Homo sapiens SPACA1, Sperm acrosome membrane-associated protein 1 [Q9HBV2]

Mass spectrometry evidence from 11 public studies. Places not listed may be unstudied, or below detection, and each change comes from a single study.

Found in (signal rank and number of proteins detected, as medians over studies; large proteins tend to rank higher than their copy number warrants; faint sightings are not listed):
sperm  no. 72 of 2600 (9 studies, middle half 36 to 170)
semen  no. 360 of 1300 (2 studies, 260 to 470)
seminal plasma  no. 290 of 780 (1 study)
testis  no. 3400 of 5700 (1 study)